# Metabolite changes in whole zebrafish embryos exposed to 40 µM Fasnall versus DMSO vehicle

Zebrafish embryos at 48 h post-fertilization, still in their chorions, were bathed for 6 h in E3 medium containing 40 µM Fasnall or DMSO alone. Each sample pooled eight embryos, and polar metabolites were measured by targeted HILIC mass spectrometry in positive ion mode. Fasnall was introduced as an inhibitor of fatty acid synthase, but this study presents it as an inhibitor of mitochondrial respiratory Complex I, the enzyme that oxidizes NADH.

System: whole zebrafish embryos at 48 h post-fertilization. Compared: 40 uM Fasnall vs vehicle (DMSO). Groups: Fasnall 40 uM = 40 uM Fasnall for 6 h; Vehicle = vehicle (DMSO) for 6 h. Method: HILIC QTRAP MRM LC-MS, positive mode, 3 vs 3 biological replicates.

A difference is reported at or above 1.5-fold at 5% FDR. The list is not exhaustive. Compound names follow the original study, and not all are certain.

Of 118 compounds compared, 2 were higher and 1 lower in “Fasnall 40 uM” than in “Vehicle”.

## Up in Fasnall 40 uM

| Name | Factor | Replicates agreeing | q |
| --- | --- | --- | --- |
| Acetylcarnitine | 2-fold | 3/3 | 0.05 |
| CAR 2:0 | 1.8-fold | 3/3 | 0.04 |

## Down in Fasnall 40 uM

| Name | Factor | Replicates agreeing | q |
| --- | --- | --- | --- |
| Butyrylcarnitine | 1.9-fold | 2/2 | 0.03 |

Acetylcarnitine rises about twofold and is listed under two names that give consistent values, while butyrylcarnitine falls by a similar amount. These are short-chain acylcarnitines, which reflect the acetyl-CoA and butyryl-CoA pools in mitochondria. Few metabolites passed the strict significance test.